tRNA-2-methylthio-N(6)-dimethylallyladenosine synthase (miaB), Proteus mirabilis [B4EV28]

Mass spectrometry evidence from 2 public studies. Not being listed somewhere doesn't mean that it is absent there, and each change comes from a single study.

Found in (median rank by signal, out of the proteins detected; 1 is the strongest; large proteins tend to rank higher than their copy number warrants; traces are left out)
cultured cells | rank 300 of 1700 (1 study)
biofilm (Proteus mirabilis with Enterococcus faecalis) | rank 1600 of 5000 (1 study)
biofilm (Proteus mirabilis with Escherichia coli with Enterococcus faecalis) | rank 1800 of 5700 (1 study)
biofilm (Proteus mirabilis with Escherichia coli) | rank 1900 of 5300 (1 study)